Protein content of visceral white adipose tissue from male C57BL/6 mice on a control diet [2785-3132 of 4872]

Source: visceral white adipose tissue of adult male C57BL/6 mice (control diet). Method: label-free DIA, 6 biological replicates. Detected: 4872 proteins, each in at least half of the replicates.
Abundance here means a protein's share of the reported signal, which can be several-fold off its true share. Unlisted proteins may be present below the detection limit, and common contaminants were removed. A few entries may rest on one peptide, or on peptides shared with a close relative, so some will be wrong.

rank	gene	description	share (ppm)
2785	Igkc	Immunoglobulin kappa constant	26
2786	Etfrf1	Electron transfer flavoprotein regulatory factor 1	26
2787	Minpp1	Multiple inositol polyphosphate phosphatase 1	26
2788	Exoc5	Exocyst complex component 5	26
2789	Tpcn2	Two pore channel protein 2	26
2790	Rhob	Rho-related GTP-binding protein RhoB	25
2791	Tomm40	Mitochondrial import receptor subunit TOM40 homolog	25
2792	Daglb	Diacylglycerol lipase-beta	25
2793	Aldh16a1	Aldehyde dehydrogenase family 16 member A1	25
2794	Fdps	Farnesyl pyrophosphate synthase	25
2795	Pef1	Peflin	25
2796	Pros1	Vitamin K-dependent protein S	25
2797	Eogt	EGF domain-specific O-linked N-acetylglucosamine transferase	25
2798	Arih1	E3 ubiquitin-protein ligase ARIH1	25
2799	Pecam1	Platelet endothelial cell adhesion molecule	25
2800	Nemf	Ribosome quality control complex subunit NEMF	25
2801	Pdk1	[Pyruvate dehydrogenase (acetyl-transferring)] kinase isozyme 1, mitochondrial	25
2802	Baz1b	Tyrosine-protein kinase BAZ1B	25
2803	Tpk1	Thiamine pyrophosphokinase 1	25
2804	Mttp	Microsomal triglyceride transfer protein large subunit	25
2805	Tbc1d4	TBC1 domain family member 4	25
2806	Ppif	Peptidyl-prolyl cis-trans isomerase F, mitochondrial	25
2807	Acyp1	Acylphosphatase-1	25
2808	Enpp5	Ectonucleotide pyrophosphatase/phosphodiesterase family member 5	25
2809	Cox7c	Cytochrome c oxidase subunit 7C, mitochondrial	25
2810	Dynlt1	Dynein light chain Tctex-type 1	25
2811	Palld	Palladin	25
2812	Cybb	NADPH oxidase 2	25
2813	Rabl6	Rab-like protein 6	25
2814	Slc9a1	Sodium/hydrogen exchanger 1	25
2815	Safb	Scaffold attachment factor B1	25
2816	Ntrk2	BDNF/NT-3 growth factors receptor	25
2817	Stk24	Serine/threonine-protein kinase 24	25
2818	Mocs2	Molybdopterin synthase catalytic subunit	25
2819	Stxbp6	Syntaxin-binding protein 6	25
2820	Hykk	Hydroxylysine kinase	25
2821	Mrpl19	Large ribosomal subunit protein bL19m	25
2822	Pycr2	Pyrroline-5-carboxylate reductase 2	25
2823	Lrba	Lipopolysaccharide-responsive and beige-like anchor protein	25
2824	Smap2	Stromal membrane-associated protein 2	25
2825	Ccdc6	Coiled-coil domain-containing protein 6	25
2826	Chordc1	Cysteine and histidine-rich domain-containing protein 1	25
2827	Prkar1a	cAMP-dependent protein kinase type I-alpha regulatory subunit	25
2828	Cbs	Cystathionine beta-synthase	25
2829	Fdxr	NADPH:adrenodoxin oxidoreductase, mitochondrial	25
2830	Timm23	Mitochondrial import inner membrane translocase subunit Tim23	25
2831	Prmt1	Protein arginine N-methyltransferase 1	25
2832	Dpp9	Dipeptidyl peptidase 9	25
2833	Cmas	N-acylneuraminate cytidylyltransferase	25
2834	Hax1	HCLS1-associated protein X-1	25
2835	Guk1	Guanylate kinase	25
2836	Pld3	5'-3' exonuclease PLD3	25
2837	F10	Coagulation factor X	25
2838	Clcc1	Chloride channel CLIC-like protein 1	25
2839	Trappc6b	Trafficking protein particle complex subunit 6B	25
2840	Mug2	Murinoglobulin-2	25
2841	Prex1	Phosphatidylinositol 3,4,5-trisphosphate-dependent Rac exchanger 1 protein	25
2842	Glmp	Glycosylated lysosomal membrane protein	25
2843	Marchf5	E3 ubiquitin-protein ligase MARCHF5	25
2844	Itga3	Integrin alpha-3	25
2845	Mfap4	Microfibril-associated glycoprotein 4	25
2846	Mecp2	Methyl-CpG-binding protein 2	25
2847	Vps52	Vacuolar protein sorting-associated protein 52 homolog	25
2848	Tubb4a	Tubulin beta-4A chain	25
2849	Pigu	GPI-anchor transamidase component PIGU	25
2850	Smyd5	Protein-lysine N-trimethyltransferase SMYD5	25
2851	Tbce	Tubulin-specific chaperone E	25
2852	Adcy6	Adenylate cyclase type 6	25
2853	Mia3	Transport and Golgi organization protein 1 homolog	25
2854	Ipo9	Importin-9	24
2855	Dst	Dystonin	24
2856	Armc8	Armadillo repeat-containing protein 8	24
2857	Abcb8	Mitochondrial potassium channel ATP-binding subunit	24
2858	Myef2	Myelin expression factor 2	24
2859	P01804	Ig heavy chain V-III region HPC76	24
2860	Svil	Supervillin	24
2861	Oga	Protein O-GlcNAcase	24
2862	Stam2	Signal transducing adapter molecule 2	24
2863	Mup2	Major urinary protein 2	24
2864	Ptrh2	Peptidyl-tRNA hydrolase 2, mitochondrial	24
2865	Pi4k2a	Phosphatidylinositol 4-kinase type 2-alpha	24
2866	Prpf39	Pre-mRNA-processing factor 39	24
2867	Hectd3	E3 ubiquitin-protein ligase HECTD3	24
2868	Negr1	Neuronal growth regulator 1	24
2869	Lbp	Lipopolysaccharide-binding protein	24
2870	Fnta	Protein farnesyltransferase/geranylgeranyltransferase type-1 subunit alpha	24
2871	Prpf3	U4/U6 small nuclear ribonucleoprotein Prp3	24
2872	Snx17	Sorting nexin-17	24
2873	Ube4a	Ubiquitin conjugation factor E4 A	24
2874	Mindy2	Ubiquitin carboxyl-terminal hydrolase MINDY-2	24
2875	Tbc1d13	TBC1 domain family member 13	24
2876	Ube3a	Ubiquitin-protein ligase E3A	24
2877	Mfge8	Lactadherin	24
2878	Cyp4v2	Cytochrome P450 4V2	24
2879	Fcgr2	Low affinity immunoglobulin gamma Fc region receptor II	24
2880	Cnot2	CCR4-NOT transcription complex subunit 2	24
2881	Mapre2	Microtubule-associated protein RP/EB family member 2	24
2882	Rabggta	Geranylgeranyl transferase type-2 subunit alpha	24
2883	Acbd3	Golgi resident protein GCP60	24
2884	Cops7a	COP9 signalosome complex subunit 7a	24
2885	Ptpn1	Tyrosine-protein phosphatase non-receptor type 1	24
2886	Gopc	Golgi-associated PDZ and coiled-coil motif-containing protein	24
2887	Glb1l	Beta-galactosidase-1-like protein	24
2888	Lsm2	U6 snRNA-associated Sm-like protein LSm2	24
2889	Khk	Ketohexokinase	24
2890	Sec24a	Protein transport protein Sec24A	24
2891	Dpyd	Dihydropyrimidine dehydrogenase [NADP(+)]	24
2892	Alcam	CD166 antigen	24
2893	Smarcc1	SWI/SNF complex subunit SMARCC1	24
2894	Sh3pxd2a	SH3 and PX domain-containing protein 2A	24
2895	Parp4	Protein mono-ADP-ribosyltransferase PARP4	24
2896	Crisp1	Cysteine-rich secretory protein 1	24
2897	C5ar1	C5a anaphylatoxin chemotactic receptor 1	24
2898	Tdrp	Testis development-related protein	24
2899	Myl9	Myosin regulatory light polypeptide 9	24
2900	Ormdl3	ORM1-like protein 3	24
2901	Nck1	SH2/SH3 adapter protein Nck1	24
2902	Fut8	Alpha-(1,6)-fucosyltransferase	24
2903	Dock11	Dedicator of cytokinesis protein 11	24
2904	Adam15	Disintegrin and metalloproteinase domain-containing protein 15	24
2905	Htatip2	Protein HTATIP2	24
2906	Slfn5	Schlafen family member 5	24
2907	Tra2b	Transformer-2 protein homolog beta	24
2908	Copz1	Coatomer subunit zeta-1	24
2909	Ppp5c	Serine/threonine-protein phosphatase 5	24
2910	Jund	Transcription factor JunD	24
2911	Gtf2i	General transcription factor II-I	24
2912	Dpp8	Dipeptidyl peptidase 8	23
2913	Fars2	Phenylalanine--tRNA ligase, mitochondrial	23
2914	Exoc1	Exocyst complex component 1	23
2915	Tm9sf1	Transmembrane 9 superfamily member 1	23
2916	Ppox	Protoporphyrinogen oxidase	23
2917	Ppp4r1	Serine/threonine-protein phosphatase 4 regulatory subunit 1	23
2918	Prkra	Interferon-inducible double-stranded RNA-dependent protein kinase activator A	23
2919	Atxn7l3b	Ataxin-7-like protein 3B	23
2920	Mms19	MMS19 nucleotide excision repair protein homolog	23
2921	Ube2h	Ubiquitin-conjugating enzyme E2 H	23
2922	Scamp4	Secretory carrier-associated membrane protein 4	23
2923	Lars2	Probable leucine--tRNA ligase, mitochondrial	23
2924	Snrpb2	U2 small nuclear ribonucleoprotein B''	23
2925	Crkl	Crk-like protein	23
2926	Mtf2	Metal-response element-binding transcription factor 2	23
2927	Dnajb6	DnaJ homolog subfamily B member 6	23
2928	Erlec1	Endoplasmic reticulum lectin 1	23
2929	Fmnl2	Formin-like protein 2	23
2930	Nt5dc1	5'-nucleotidase domain-containing protein 1	23
2931	Drg1	Developmentally-regulated GTP-binding protein 1	23
2932	Ddx46	Probable ATP-dependent RNA helicase DDX46	23
2933	Hdgfl3	Hepatoma-derived growth factor-related protein 3	23
2934	Mblac2	Acyl-coenzyme A thioesterase MBLAC2	23
2935	Fut11	GDP-fucose protein O-fucosyltransferase 4	23
2936	Fam91a1	Protein FAM91A1	23
2937	Adgre5	Adhesion G protein-coupled receptor E5	23
2938	Wdr37	WD repeat-containing protein 37	23
2939	Capn7	Calpain-7	23
2940	Map7d1	MAP7 domain-containing protein 1	23
2941	Luc7l2	Putative RNA-binding protein Luc7-like 2	23
2942	Fam114a1	Protein Noxp20	23
2943	Rnase4	Ribonuclease 4	23
2944	Derpc	Decreased expression in renal and prostate cancer protein	23
2945	Rpia	Ribose-5-phosphate isomerase	23
2946	Map4k4	Mitogen-activated protein kinase kinase kinase kinase 4	23
2947	Derl2	Derlin-2	23
2948	Selenoo	Protein adenylyltransferase SelO, mitochondrial	23
2949	Ssb	Lupus La protein homolog	23
2950	Rdh11	Retinol dehydrogenase 11	23
2951	Mlkl	Mixed lineage kinase domain-like protein	23
2952	Nudt18	8-oxo-dGDP phosphatase NUDT18	23
2953	Acy1	Aminoacylase-1	23
2954	Mmab	Corrinoid adenosyltransferase MMAB	23
2955	Ptgs1	Prostaglandin G/H synthase 1	23
2956	Celf1	CUGBP Elav-like family member 1	23
2957	Eml1	Echinoderm microtubule-associated protein-like 1	23
2958	Ccny	Cyclin-Y	23
2959	Htatsf1	17S U2 SnRNP complex component HTATSF1	23
2960	Ogfod3	2-oxoglutarate and iron-dependent oxygenase domain-containing protein 3	23
2961	Rps29	Small ribosomal subunit protein uS14	23
2962	Ganc	Neutral alpha-glucosidase C	23
2963	Umps	Uridine 5'-monophosphate synthase	23
2964	Lamtor2	Ragulator complex protein LAMTOR2	23
2965	Ist1	IST1 homolog	23
2966	Mtrex	Exosome RNA helicase MTR4	23
2967	Slc6a13	Sodium- and chloride-dependent GABA transporter 2	23
2968	Clptm1l	Lipid scramblase CLPTM1L	23
2969	Afap1	Actin filament-associated protein 1	23
2970	Fkbp15	FK506-binding protein 15	23
2971	Sun2	SUN domain-containing protein 2	23
2972	Oxr1	Oxidation resistance protein 1	23
2973	Abraxas2	BRISC complex subunit Abraxas 2	23
2974	Lipa	Lysosomal acid lipase/cholesteryl ester hydrolase	23
2975	Rasa3	Ras GTPase-activating protein 3	23
2976	Pxmp4	Peroxisomal membrane protein 4	23
2977	Selenop	Selenoprotein P	23
2978	Cyp2f2	Cytochrome P450 2F2	23
2979	Nudt16	U8 snoRNA-decapping enzyme	22
2980	Ppfibp1	Liprin-beta-1	22
2981	Pld1	Phospholipase D1	22
2982	Luc7l3	Luc7-like protein 3	22
2983	Gfpt2	Glutamine--fructose-6-phosphate aminotransferase [isomerizing] 2	22
2984	Tmem106b	Transmembrane protein 106B	22
2985	Cd9	CD9 antigen	22
2986	Vps45	Vacuolar protein sorting-associated protein 45	22
2987	Htra1	Serine protease HTRA1	22
2988	Adgrg2	Adhesion G-protein coupled receptor G2	22
2989	Rcbtb2	RCC1 and BTB domain-containing protein 2	22
2990	Usp19	Ubiquitin carboxyl-terminal hydrolase 19	22
2991	Clns1a	Methylosome subunit pICln	22
2992	Ralgapb	Ral GTPase-activating protein subunit beta	22
2993	Syvn1	E3 ubiquitin-protein ligase synoviolin	22
2994	Ehbp1l1	EH domain-binding protein 1-like protein 1	22
2995	Selenbp2	Selenium-binding protein 2	22
2996	Cd14	Monocyte differentiation antigen CD14	22
2997	Hsd17b7	3-keto-steroid reductase/17-beta-hydroxysteroid dehydrogenase 7	22
2998	Cog5	Conserved oligomeric Golgi complex subunit 5	22
2999	Trip12	E3 ubiquitin-protein ligase TRIP12	22
3000	Crbn	Protein cereblon	22
3001	Inpp5k	Inositol polyphosphate 5-phosphatase K	22
3002	Trim16	Tripartite motif-containing protein 16	22
3003	Atp6v1c1	V-type proton ATPase subunit C 1	22
3004	Coq6	Ubiquinone biosynthesis monooxygenase COQ6, mitochondrial	22
3005	B3gat3	Galactosylgalactosylxylosylprotein 3-beta-glucuronosyltransferase 3	22
3006	Mtor	Serine/threonine-protein kinase mTOR	22
3007	Dhx32	Putative pre-mRNA-splicing factor ATP-dependent RNA helicase DHX32	22
3008	Nqo1	NAD(P)H dehydrogenase [quinone] 1	22
3009	Diaph2	Protein diaphanous homolog 2	22
3010	Acbd5	Acyl-CoA-binding domain-containing protein 5	22
3011	Slc43a1	Large neutral amino acids transporter small subunit 3	22
3012	Atxn10	Ataxin-10	22
3013	Mfsd8	Major facilitator superfamily domain-containing protein 8	22
3014	Tgfbrap1	Transforming growth factor-beta receptor-associated protein 1	22
3015	Slc25a51	Mitochondrial nicotinamide adenine dinucleotide transporter SLC25A51	22
3016	Mrps18b	Small ribosomal subunit protein mS40	22
3017	Pdlim4	PDZ and LIM domain protein 4	22
3018	Ifi30	Gamma-interferon-inducible lysosomal thiol reductase	22
3019	H2-Eb1	H-2 class II histocompatibility antigen, I-A beta chain	22
3020	Clec3b	Tetranectin	22
3021	Wdsub1	WD repeat, SAM and U-box domain-containing protein 1	22
3022	Epb41l1	Band 4.1-like protein 1	22
3023	Polr2b	DNA-directed RNA polymerase II subunit RPB2	22
3024	Ucp3	Putative mitochondrial transporter UCP3	22
3025	Sphk2	Sphingosine kinase 2	22
3026	Mta2	Metastasis-associated protein MTA2	22
3027	Slc12a2	Solute carrier family 12 member 2	22
3028	Ghdc	GH3 domain-containing protein	22
3029	Rab30	Ras-related protein Rab-30	22
3030	Rer1	Protein RER1	22
3031	Arpp19	cAMP-regulated phosphoprotein 19	22
3032	Pcmtd1	Protein-L-isoaspartate O-methyltransferase domain-containing protein 1	22
3033	Ndufaf1	Complex I intermediate-associated protein 30, mitochondrial	22
3034	Atg4b	Cysteine protease ATG4B	22
3035	Nt5c3a	Cytosolic 5'-nucleotidase 3A	22
3036	Eif4e3	Eukaryotic translation initiation factor 4E type 3	22
3037	Dlg1	Disks large homolog 1	22
3038	Pde12	2',5'-phosphodiesterase 12	22
3039	Osbpl2	Oxysterol-binding protein-related protein 2	22
3040	Endog	Endonuclease G, mitochondrial	22
3041	Yap1	Transcriptional coactivator YAP1	22
3042	Hnrnph2	Heterogeneous nuclear ribonucleoprotein H2	22
3043	Mrpl17	Large ribosomal subunit protein bL17m	22
3044	S100a9	Protein S100-A9	22
3045	Man2a2	Alpha-mannosidase 2x	22
3046	Phyh	Phytanoyl-CoA dioxygenase, peroxisomal	22
3047	Araf	Serine/threonine-protein kinase A-Raf	22
3048	Vasp	Vasodilator-stimulated phosphoprotein	22
3049	Naa25	N-alpha-acetyltransferase 25, NatB auxiliary subunit	22
3050	Zw10	Centromere/kinetochore protein zw10 homolog	22
3051	Tcaf2	TRPM8 channel-associated factor 2	22
3052	Tiprl	TIP41-like protein	22
3053	Cyb5d2	Neuferricin	22
3054	Snap23	Synaptosomal-associated protein 23	21
3055	Bag1	BAG family molecular chaperone regulator 1	21
3056	Papss1	Bifunctional 3'-phosphoadenosine 5'-phosphosulfate synthase 1	21
3057	Nmi	N-myc-interactor	21
3058	Snap29	Synaptosomal-associated protein 29	21
3059	Arhgap29	Rho GTPase-activating protein 29	21
3060	Igfbp4	Insulin-like growth factor-binding protein 4	21
3061	Vti1b	Vesicle transport through interaction with t-SNAREs homolog 1B	21
3062	Txnip	Thioredoxin-interacting protein	21
3063	Proc	Vitamin K-dependent protein C	21
3064	Arap1	Arf-GAP with Rho-GAP domain, ANK repeat and PH domain-containing protein 1	21
3065	Nsun2	RNA cytosine C(5)-methyltransferase NSUN2	21
3066	Pf4	Platelet factor 4	21
3067	Flii	Protein flightless-1 homolog	21
3068	Ube2o	(E3-independent) E2 ubiquitin-conjugating enzyme UBE2O	21
3069	Cdc5l	Cell division cycle 5-like protein	21
3070	Impdh1	Inosine-5'-monophosphate dehydrogenase 1	21
3071	Vnn1	Pantetheinase	21
3072	P01878	Ig alpha chain C region	21
3073	Rabep2	Rab GTPase-binding effector protein 2	21
3074	Gar1	H/ACA ribonucleoprotein complex subunit 1	21
3075	Jpt1	Jupiter microtubule associated homolog 1	21
3076	Plekhf1	Pleckstrin homology domain-containing family F member 1	21
3077	Mrap	Melanocortin-2 receptor accessory protein	21
3078	Dym	Dymeclin	21
3079	Tap1	Antigen peptide transporter 1	21
3080	Rabgap1l	Rab GTPase-activating protein 1-like	21
3081	Ampd2	AMP deaminase 2	21
3082	Svep1	Sushi, von Willebrand factor type A, EGF and pentraxin domain-containing protein 1	21
3083	Pnn	Pinin	21
3084	Cfp	Properdin	21
3085	Rbm8a	RNA-binding protein 8A	21
3086	Srp68	Signal recognition particle subunit SRP68	21
3087	Sh3pxd2b	SH3 and PX domain-containing protein 2B	21
3088	Zpr1	Zinc finger protein ZPR1	21
3089	Itih3	Inter-alpha-trypsin inhibitor heavy chain H3	21
3090	Ghr	Growth hormone receptor	21
3091	Tshr	Thyrotropin receptor	21
3092	Akr1c18	Aldo-keto reductase family 1 member C18	21
3093	Slmap	Sarcolemmal membrane-associated protein	21
3094	Tmed1	Transmembrane emp24 domain-containing protein 1	21
3095	Plod1	Procollagen-lysine,2-oxoglutarate 5-dioxygenase 1	21
3096	Farp1	FERM, ARHGEF and pleckstrin domain-containing protein 1	21
3097	Nherf2	Na(+)/H(+) exchange regulatory cofactor NHE-RF2	21
3098	Cdk5rap3	CDK5 regulatory subunit-associated protein 3	21
3099	Glipr2	Golgi-associated plant pathogenesis-related protein 1	21
3100	Fbxo4	F-box only protein 4	21
3101	Podn	Podocan	21
3102	Arglu1	Arginine and glutamate-rich protein 1	21
3103	Peak1	Inactive tyrosine-protein kinase PEAK1	21
3104	Arhgef1	Rho guanine nucleotide exchange factor 1	21
3105	Mrps34	Small ribosomal subunit protein mS34	21
3106	Clasp2	CLIP-associating protein 2	21
3107	Ogt	UDP-N-acetylglucosamine--peptide N-acetylglucosaminyltransferase 110 kDa subunit	21
3108	Pvalb	Parvalbumin alpha	21
3109	Csnk1a1	Casein kinase I isoform alpha	21
3110	Shank3	SH3 and multiple ankyrin repeat domains protein 3	21
3111	Scfd1	Sec1 family domain-containing protein 1	21
3112	Psme3	Proteasome activator complex subunit 3	21
3113	Tubg1	Tubulin gamma-1 chain	21
3114	Dtd1	D-aminoacyl-tRNA deacylase 1	21
3115	Tcof1	Treacle protein	21
3116	Setd3	Actin-histidine N-methyltransferase	21
3117	Lrmda	Leucine-rich melanocyte differentiation-associated protein	21
3118	Trim32	E3 ubiquitin-protein ligase TRIM32	21
3119	Cachd1	VWFA and cache domain-containing protein 1	21
3120	Tle1/Tle4/Tle2	Transducin-like enhancer protein 1	21
3121	Trpv2	Transient receptor potential cation channel subfamily V member 2	21
3122	Frmd8	FERM domain-containing protein 8	21
3123	Cyria	CYFIP-related Rac1 interactor A	20
3124	Septin4	Septin-4	20
3125	Rab3a	Ras-related protein Rab-3A	20
3126	Cog4	Conserved oligomeric Golgi complex subunit 4	20
3127	Gab1	GRB2-associated-binding protein 1	20
3128	Srprb	Signal recognition particle receptor subunit beta	20
3129	Maged1	Melanoma-associated antigen D1	20
3130	Fto	Alpha-ketoglutarate-dependent dioxygenase FTO	20
3131	Man2b2	Epididymis-specific alpha-mannosidase	20
3132	Ikbke	Inhibitor of nuclear factor kappa-B kinase subunit epsilon	20